Title: Homo sapiens Chromobox protein homolog 5 (CBX5) (entries 1 to 263 of 1052)

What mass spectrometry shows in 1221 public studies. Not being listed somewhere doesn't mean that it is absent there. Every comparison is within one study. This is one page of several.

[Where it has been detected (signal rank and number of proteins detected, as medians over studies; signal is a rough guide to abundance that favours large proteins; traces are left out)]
- NCI-H660 cells  rank 68 of 9500 (1 study)
- telencephalic organoids  rank 74 of 5900 (1 study)
- neurons  rank 92 of 5800 (1 study)
- double-positive cells  rank 110 of 5800 (1 study)
- embryoid bodies  rank 210 of 7200 (1 study)
- Hep3B2.1-7 cells  rank 230 of 6600 (1 study)
- iPSC-derived dopaminergic neurons  rank 270 of 8800 (1 study)
- iPSC-derived neural cells  rank 280 of 8300 (1 study)
- brain organoids (Homo sapiens with Oropouche virus)  rank 250 of 5200 (1 study)
- kidney organoids  rank 220 of 3800 (2 studies, 140 to 300)
- HEK293T cells (Homo sapiens with Severe acute respiratory syndrome coronavirus 2)  rank 260 of 5200 (1 study)
- OPM-2 cells  rank 330 of 8100 (1 study)
- Flp-In T-REx 293 cells  rank 360 of 8300 (1 study)
- RC-K8 cells  rank 370 of 7800 (1 study)
- LP-1 cells  rank 380 of 8100 (1 study)
- mobilized peripheral blood CD34+ cells  rank 390 of 8300 (1 study)
- neural stem cell spheroids  rank 220 of 2600 (1 study)
- KARPAS-45 cells  rank 250 of 3400 (1 study)
- CHME3 cells  rank 280 of 3800 (1 study)
- NALM-6 cells  rank 410 of 8100 (1 study)
- hESC-derived organoids  rank 390 of 7200 (1 study)
- AC16 cells (Homo sapiens with Severe acute respiratory syndrome coronavirus 2)  rank 310 of 4400 (1 study)
- neural progenitor cells  rank 360 of 5700 (5 studies, 69 to 460)
- HFFF-TERT fibroblasts (Homo sapiens with human cytomegalovirus)  rank 360 of 5800 (1 study)
- Huh7 cells (Homo sapiens with Severe acute respiratory syndrome coronavirus 2)  rank 370 of 5900 (2 studies, 320 to 420)
- Merkel cell carcinoma xenograft tumor (Homo sapiens with Mus musculus)  rank 500 of 11000 (1 study)
- T2 cells  rank 340 of 4700 (1 study)
- embryonic stem cells  rank 420 of 7100 (6 studies, 400 to 900)
- ALL-SIL cells  rank 290 of 3300 (1 study)
- Ewing sarcoma xenograft tumors (Homo sapiens with Mus musculus)  rank 380 of 5600 (1 study)
- HK-2 cells (Homo sapiens with Severe acute respiratory syndrome coronavirus 2)  rank 340 of 4300 (1 study)
- OV231 cells  rank 440 of 7200 (1 study)
- RS4;11 cells  rank 410 of 5800 (1 study)
- ML-2 cells  rank 420 of 5800 (1 study)
- HPB-ALL cells  rank 320 of 3200 (1 study)
- frontal lobe  rank 300 of 3000 (1 study)
- SK-N-SH cells (Homo sapiens with Severe acute respiratory syndrome coronavirus 2)  rank 390 of 4600 (1 study)
- Huh7 cells  rank 470 of 6900 (13 studies, middle half 420 to 970)
- PNT1A cells  rank 420 of 5300 (1 study)
- Ewing sarcoma cells  rank 490 of 7300 (1 study)
- SK-N-BE(2)-C cells  rank 390 of 4700 (1 study)
- KMS-34 cells  rank 400 of 4700 (1 study)
- RCC4 cells  rank 470 of 6300 (1 study)
- iPSC-derived midbrain progenitor cells  rank 490 of 6700 (1 study)
- SW1990 cells  rank 500 of 7000 (1 study)
- iPSC-derived neuronal cells  rank 520 of 7600 (1 study)
- IMR-32 cells  rank 340 of 3200 (1 study)
- MAST109 cells  rank 570 of 8700 (1 study)
- Huh7 cells (Homo sapiens with MERS coronavirus)  rank 510 of 6900 (1 study)
- iPSC-derived cardiomyocytes  rank 490 of 6000 (7 studies, 250 to 2100)
- iPSC-derived cardiac cells  rank 530 of 6800 (1 study)
- cancer cell lines  rank 550 of 6900 (2 studies, 520 to 580)
- T-ALL cells  rank 460 of 4800 (2 studies, 280 to 640)
- WaGa cells (Homo sapiens with Merkel cell polyomavirus)  rank 430 of 4200 (1 study)
- P12-ICHIKAWA cells  rank 390 of 3300 (1 study)
- pluripotent stem cell-derived neurons  rank 440 of 4100 (1 study)
- HEL92.1.7 cells  rank 520 of 5800 (1 study)
- induced pluripotent stem cells  rank 580 of 7000 (20 studies, middle half 460 to 840)
- SKOV3-IP1 cells  rank 560 of 6300 (1 study)
- LS1034 cells  rank 630 of 7900 (1 study)
- Huh7 cells (Homo sapiens with SARS coronavirus)  rank 570 of 6500 (1 study)
- OVCAR-3 cells  rank 610 of 7300 (3 studies, 480 to 1800)
- OCI-Ly1 cells  rank 640 of 7900 (1 study)
- iPSC-derived astrocytes (Homo sapiens with JC polyomavirus)  rank 640 of 7600 (1 study)
- Ishikawa cells  rank 540 of 5400 (2 studies, 410 to 670)
- H9 embryonic stem cells  rank 500 of 4600 (1 study)
- iPSC-derived neurons  rank 610 of 6800 (6 studies, 340 to 1600)
- PEER cells  rank 440 of 3400 (1 study)
- HLE-B3 cells  rank 510 of 4600 (1 study)
- COR-L24 cells  rank 690 of 8500 (1 study)
- SEM cells  rank 690 of 8100 (1 study)
- 293T cells (Homo sapiens with Severe acute respiratory syndrome coronavirus 2)  rank 670 of 7600 (1 study)
- leukemic stem/progenitor cells  rank 680 of 7800 (1 study)
- neuroblastoma cells  rank 400 of 2700 (2 studies, 360 to 440)
- HMEC-1 cells  rank 440 of 3300 (1 study)
- TIG-3 cells  rank 630 of 6700 (1 study)
- iPSC-derived neural stem cells (Homo sapiens with Zika virus)  rank 300 of 1500 (1 study)
- CD34+ bone marrow cells  rank 500 of 4100 (1 study)
- SH-SY5Y cells  rank 660 of 7100 (16 studies, middle half 520 to 1000)
- Mast97 cells  rank 740 of 8700 (1 study)
- peripheral blood AML blasts  rank 590 of 5500 (1 study)
- NBL-S cells  rank 500 of 3900 (1 study)
- hematopoietic stem cells  rank 470 of 3500 (1 study)
- OV81.2 cells  rank 690 of 7200 (1 study)
- KCNR cells  rank 760 of 8700 (1 study)
- CCRF-CEM cells  rank 490 of 3600 (1 study)
- HSC-6 cells  rank 470 of 3200 (1 study)
- H1975 cells  rank 450 of 3000 (1 study)
- RD cells  rank 730 of 7700 (2 studies, 580 to 890)
- SD-1 cells  rank 630 of 5700 (1 study)
- PEO1 cells  rank 660 of 6300 (1 study)
- iPSC-derived neural stem cells  rank 320 of 1500 (1 study)
- iPSC-derived podocytes  rank 490 of 3400 (1 study)
- MV4-11 cells  rank 670 of 6300 (6 studies, 570 to 1300)
- stem cell-derived cerebral organoids  rank 630 of 5600 (1 study)
- glioblastoma primary cells  rank 480 of 3200 (1 study)
- ventricular zone  rank 430 of 2600 (1 study)
- EA.hy926 cells  rank 760 of 7900 (2 studies, 640 to 880)
- ACHN cells  rank 500 of 3400 (1 study)
- colorectal cancer organoids  rank 680 of 6200 (3 studies, 440 to 1000)
- LUHMES cells  rank 590 of 4700 (2 studies, 580 to 600)
- THP-1 cells  rank 600 of 4800 (17 studies, middle half 370 to 740)
- BT40 cells  rank 590 of 4600 (1 study)
- PeTa cells  rank 530 of 3700 (1 study)
- iPSC-derived cardiomyocyte differentiation culture  rank 580 of 4400 (1 study)
- iPSC-derived retinal pigment epithelium  rank 780 of 7600 (1 study)
- teratoma  rank 530 of 3400 (1 study)
- MOLT-4 cells  rank 680 of 5600 (2 studies, 460 to 910)
- KM12L4a cells  rank 690 of 5600 (1 study)
- SUP-T1 cells  rank 480 of 2700 (2 studies, 430 to 530)
- iPSC-derived neural stem cells (Homo sapiens with Dengue virus)  rank 360 of 1500 (1 study)
- Calu-3 cells  rank 800 of 7400 (2 studies, 270 to 1300)
- cerebral organoids  rank 680 of 5400 (9 studies, middle half 470 to 1200)
- iPS cells  rank 540 of 3400 (5 studies, 500 to 1200)
- low-grade serous ovarian cancer cells  rank 540 of 3400 (1 study)
- neural stem cells  rank 860 of 8400 (2 studies, 800 to 920)
- SET-2 cells  rank 730 of 5900 (1 study)
- MOLT-16 cells  rank 550 of 3400 (1 study)
- HAP1 cells  rank 800 of 7100 (11 studies, middle half 740 to 1300)
- iPSC-derived myoblasts  rank 730 of 5700 (1 study)
- BxPC-3 cells  rank 560 of 3300 (3 studies, 550 to 920)
- prostate cancer cells  rank 880 of 8400 (2 studies, 840 to 920)
- HMC3 cells  rank 870 of 8200 (1 study)
- D283 Med cells  rank 950 of 9600 (1 study)
- SK-N-BE(2) cells (Homo sapiens with Human alphaherpesvirus 3)  rank 720 of 5600 (1 study)
- cardiac organoids  rank 700 of 5200 (2 studies, 570 to 830)
- HEK293 Flp-In cells  rank 890 of 8400 (1 study)
- TT cells  rank 880 of 8100 (1 study)
- Jurkat cells  rank 700 of 5000 (18 studies, middle half 570 to 920)
- A-498 cells  rank 720 of 5300 (2 studies, 700 to 740)
- renal proximal tubular epithelial cells (Homo sapiens with BK polyomavirus)  rank 860 of 7500 (1 study)
- renal proximal tubular epithelial cells  rank 870 of 7500 (1 study)
- thymus  rank 560 of 3100 (1 study)
- retinal pigment epithelium  rank 850 of 7100 (1 study)
- 1BR3-hTERT cells  rank 870 of 7400 (1 study)
- 293T cells  rank 750 of 5400 (2 studies, 650 to 850)
- SU.86.86 cells  rank 920 of 7900 (1 study)
- LOUCY cells  rank 620 of 3600 (1 study)
- NLF cells  rank 620 of 3600 (1 study)
- Caki-1 cells  rank 600 of 3400 (1 study)
- MCF7 cells  rank 660 of 4100 (34 studies, middle half 490 to 1000)
- MCF7 and T47D cells  rank 900 of 7400 (1 study)
- OCI-AML5 cells  rank 800 of 5900 (1 study)
- DKFZ-BT66 cells  rank 790 of 5700 (1 study)
- SW620 cells  rank 740 of 5000 (6 studies, 330 to 3300)
- medulloblastoma  rank 920 of 7700 (2 studies, 590 to 1300)
- T-REx-293 cells  rank 880 of 7100 (2 studies, 860 to 910)
- THP-1 cells (Homo sapiens with Semliki Forest virus)  rank 740 of 4900 (1 study)
- peripheral blood leukemia cells  rank 800 of 5600 (3 studies, 650 to 980)
- Panc 10.05 cells  rank 780 of 5500 (1 study)
- NT2 cells  rank 830 of 6100 (2 studies, 550 to 1100)
- HSMM-C3 cells  rank 680 of 4100 (1 study)
- CD34+ hematopoietic stem/progenitor cells  rank 890 of 7000 (1 study)
- RPMI-8226 cells  rank 760 of 4900 (3 studies, 710 to 1000)
- iPSC-derived cortical neurons  rank 800 of 5500 (2 studies, 460 to 1100)
- BEAS-2B cells  rank 780 of 5100 (2 studies, 700 to 870)
- cortical plate  rank 560 of 2600 (1 study)
- HGEK-16 gingival keratinocytes (Homo sapiens with Aggregatibacter aphrophilus with Aggregatibacter actinomycetemcomitans)  rank 630 of 3300 (1 study)
- lentoid bodies  rank 1000 of 8700 (1 study)
- NB4 cells  rank 770 of 4900 (2 studies, 610 to 940)
- AML blasts  rank 840 of 5800 (2 studies, 750 to 920)
- H1688 cells  rank 510 of 2200 (1 study)
- HUVEC-CS cells  rank 860 of 5900 (1 study)
- skeletal muscle organoids  rank 340 of 920 (1 study)
- JJN-3 cells  rank 1000 of 8400 (1 study)
- HGEK-16 gingival keratinocytes  rank 620 of 3100 (1 study)
- 22Rv1 cells  rank 800 of 5100 (9 studies, middle half 470 to 1100)
- iPSC-derived cardioids  rank 770 of 4600 (1 study)
- ERα-CALUX cells  rank 790 of 4700 (1 study)
- SNU-423 cells  rank 940 of 6600 (1 study)
- BLM cells  rank 1000 of 7700 (1 study)
- DAOY cells  rank 890 of 5900 (2 studies, 200 to 1600)
- stem cell-derived islets  rank 800 of 4700 (1 study)
- A2780 cells  rank 920 of 6100 (4 studies, 880 to 1000)
- iPSC-derived endothelial cells  rank 960 of 6700 (1 study)
- Flp-In 293 cells  rank 1000 of 7700 (1 study)
- DKFZ-BT40 cells  rank 880 of 5600 (1 study)
- differentiated SH-SY5Y cells  rank 430 of 1300 (1 study)
- SK-MEL-147 cells  rank 1100 of 8000 (1 study)
- cultured cancer cells  rank 1100 of 8300 (1 study)
- AMO-1 cells  rank 750 of 3900 (2 studies, 730 to 770)
- brainstem organoids  rank 660 of 3000 (1 study)
- PL-21 cells  rank 910 of 5700 (1 study)
- ovarian clear cell carcinoma cells  rank 940 of 6100 (1 study)
- umbilical cord blood  rank 560 of 2200 (1 study)
- gastric cancer cell lines  rank 1000 of 7500 (1 study)
- ARPE-19 cells  rank 980 of 6600 (2 studies, 930 to 1000)
- CD4+ CAR-T cells  rank 870 of 5100 (1 study)
- NCI-H1975 cells  rank 900 of 5500 (2 studies)
- MOLM-13 cells  rank 1100 of 7600 (2 studies)
- HGEK-16 gingival keratinocytes (Homo sapiens with Aggregatibacter aphrophilus)  rank 700 of 3300 (1 study)
- pluripotent stem cells  rank 920 of 5600 (1 study)
- naive T cells  rank 900 of 5400 (1 study)
- activated CD4+ T cells  rank 720 of 3400 (1 study)
- A549 cells (Homo sapiens with Human adenovirus C serotype 5)  rank 920 of 5600 (1 study)
- KG-1a cells  rank 950 of 6000 (1 study)
- induced regulatory T cells  rank 730 of 3500 (1 study)
- CD8+ CAR-T cells  rank 990 of 6400 (1 study)
- DLD-1 cells  rank 760 of 3800 (9 studies, middle half 740 to 1200)
- MKL-1 cells (Homo sapiens with Merkel cell polyomavirus)  rank 780 of 3900 (1 study)
- Mono-Mac-6 cells  rank 960 of 6000 (1 study)
- HGEK-16 gingival keratinocytes (Homo sapiens with Aggregatibacter actinomycetemcomitans)  rank 710 of 3300 (1 study)
- HEK293 cells  rank 960 of 5900 (49 studies, middle half 650 to 1300)
- pericytes (Homo sapiens with Severe acute respiratory syndrome coronavirus 2)  rank 1000 of 6500 (1 study)
- UT-7 cells  rank 960 of 5900 (1 study)
- SW480 cells  rank 1000 of 6700 (8 studies, middle half 870 to 1700)
- NT2-D1 cells  rank 870 of 4800 (1 study)
- U937 cells  rank 920 of 5400 (6 studies, 360 to 1100)
- LGG275 astrocytoma cells  rank 920 of 5300 (1 study)
- SK-N-SH cells  rank 730 of 3300 (1 study)
- MM.1S cells  rank 950 of 5600 (8 studies, middle half 660 to 1200)
- patient-derived glioblastoma cells  rank 810 of 4100 (1 study)
- iPSC-derived midbrain dopaminergic neurons  rank 1000 of 6800 (2 studies, 400 to 1700)
- CD4+CCR6+ T cells  rank 890 of 5000 (1 study)
- pancreatic cancer cell lines  rank 750 of 3500 (1 study)
- H1792 cells  rank 680 of 2900 (1 study)
- induced neurons  rank 980 of 5900 (5 studies, 570 to 1700)
- memory T cells  rank 950 of 5500 (1 study)
- Caki-2 cells  rank 730 of 3300 (1 study)
- colon cancer cells  rank 1000 of 6100 (1 study)
- hTERT RPE-1 cells  rank 1100 of 7100 (3 studies, 730 to 1400)
- HaCaT cells (Homo sapiens with Human alphaherpesvirus 1)  rank 990 of 5800 (1 study)
- LM3 cells  rank 940 of 5300 (1 study)
- breast cell lines  rank 630 of 2300 (1 study)
- 3D bone model  rank 760 of 3300 (1 study)
- HEK293T cells  rank 960 of 5400 (41 studies, middle half 760 to 1400)
- BeWo b30 cells  rank 830 of 4000 (1 study)
- NB1 cells  rank 1200 of 8300 (2 studies, 570 to 1800)
- ME-1 cells  rank 1000 of 5800 (1 study)
- PLB-985 cells  rank 1000 of 5900 (1 study)
- THP-1 macrophages  rank 840 of 4000 (10 studies, middle half 780 to 1200)
- SQ20B cells  rank 750 of 3200 (1 study)
- A549 cells (Homo sapiens with Simian adenovirus Y25 with Severe acute respiratory syndrome coronavirus 2)  rank 1100 of 6400 (1 study)
- U-87 MG cells  rank 1100 of 7400 (3 studies, 1100 to 1400)
- A549 cells  rank 1100 of 6200 (29 studies, middle half 880 to 1300)
- SK-OV-3 cells  rank 840 of 3900 (5 studies, 440 to 1600)
- MO3.13 cells  rank 600 of 2000 (3 studies, 470 to 1200)
- BE(2)-C cells  rank 990 of 5400 (2 studies, 550 to 1400)
- Huh7 cells (Homo sapiens with Dengue virus)  rank 570 of 1800 (1 study)
- Panc-1 cells  rank 980 of 5300 (9 studies, middle half 740 to 1100)
- podocytes  rank 730 of 2900 (1 study)
- GAMG cells  rank 1100 of 7000 (2 studies, 640 to 1600)
- acute myeloid leukemia cells  rank 890 of 4300 (1 study)
- HK-2 cells  rank 920 of 4600 (2 studies, 240 to 1600)
- lymphoma cell lines  rank 1300 of 9100 (1 study)
- TEX cells  rank 1100 of 6800 (1 study)
- HaCaT cells  rank 960 of 4900 (6 studies, 560 to 1200)
- Burkitt lymphoma tumor  rank 960 of 4900 (1 study)
- NCI-H929 cells  rank 1300 of 8500 (1 study)
- osteosarcoma cells  rank 1200 of 7100 (1 study)
- U1 cells (Homo sapiens with Human immunodeficiency virus 1)  rank 1100 of 6400 (1 study)
- MDA-MB-468 cells  rank 1000 of 5600 (5 studies, 810 to 2900)
- A549 cells (Homo sapiens with Influenza B virus)  rank 1000 of 5300 (1 study)
- pancreatic tumor  rank 1300 of 8200 (2 studies, 990 to 1500)
- JeKo-1 cells  rank 1000 of 5500 (1 study)
- glioma stem cells  rank 1200 of 7000 (3 studies, 920 to 1300)
- H1944 cells  rank 720 of 2700 (1 study)
- IMR-90 cells  rank 1200 of 7500 (1 study)
- pericytes (Homo sapiens with Human immunodeficiency virus 1 with Severe acute respiratory syndrome coronavirus 2)  rank 1100 of 6500 (1 study)
- N/TERT-1 keratinocytes  rank 1200 of 6900 (1 study)
- medulloblastoma tumor  rank 1300 of 8300 (1 study)
- astrocytes (Homo sapiens with Human immunodeficiency virus 1 with Severe acute respiratory syndrome coronavirus 2)  rank 1100 of 5600 (1 study)
- K562 cells  rank 1100 of 6100 (21 studies, middle half 780 to 1300)